Escherichia coli dinI (DNA damage-inducible protein I) [P0ABR1]

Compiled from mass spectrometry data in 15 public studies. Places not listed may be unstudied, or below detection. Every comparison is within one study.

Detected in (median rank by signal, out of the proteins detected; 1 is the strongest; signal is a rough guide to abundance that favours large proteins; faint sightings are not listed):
- cultured cells: #1100 of 2100 (9 studies, middle half 800 to 1300)

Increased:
- fur ryhB double deletion vs wild type, aerobic growth, in uropathogenic Escherichia coli CFT073 cells grown in MOPS glucose minimal medium: 3.5-fold (n=3)
- aerobic vs anaerobic growth, wild type, in uropathogenic Escherichia coli CFT073 cells grown in MOPS glucose minimal medium: 2.3-fold (n=3)
- fur deletion vs wild type, aerobic growth, in Escherichia coli K-12 MG1655 cells grown in MOPS glucose minimal medium: 1.7-fold (n=3)
- fur ryhB double deletion vs wild type, aerobic growth, in Escherichia coli K-12 MG1655 cells grown in MOPS glucose minimal medium: 2.1-fold (n=3)
- aerobic vs anaerobic growth, wild type, in Escherichia coli K-12 MG1655 cells grown in MOPS glucose minimal medium: 1.7-fold (n=3)
- 90 min outgrowth vs stationary phase (0 min), in Escherichia coli K-12 cells growing in LB: quantified only in 90 min (n=2)
- nitroxoline-resistant mutant M1 vs wild type, in Escherichia coli ATCC 25922 grown to early stationary phase in Mueller-Hinton broth: 1.8-fold (n=4)
- ciprofloxacin vs untreated, in Escherichia coli M6 mutant cells: 3-fold (n=4)
- corramycin (0.125x MIC) vs DMSO, in Escherichia coli ATCC 25922 cells grown in LB to early stationary phase: 14-fold (n=4)

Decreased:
- fur deletion vs wild type, anaerobic growth, in uropathogenic Escherichia coli CFT073 cells grown in MOPS glucose minimal medium: 2-fold (n=3)
- carbon starvation (4 h in M9 salts without carbon) vs exponential growth in LB, in Escherichia coli K-12 cultures grown in LB: quantified only in exponential (n=2)
- recA deletion vs wild type, both treated with ciprofloxacin, in Escherichia coli ATCC 25922 cultures in LB medium: 15-fold (n=6)
- tolC ybjP double deletion vs wild type, stationary phase, in Escherichia coli BW25113 cells grown in Mueller Hinton broth, stationary phase: 2-fold (n=3)
- Resc4 expression vs natural metC expression, in soluble fraction of E. coli delta metC cells grown in minimal medium to stationary phase: 2.3-fold (n=3)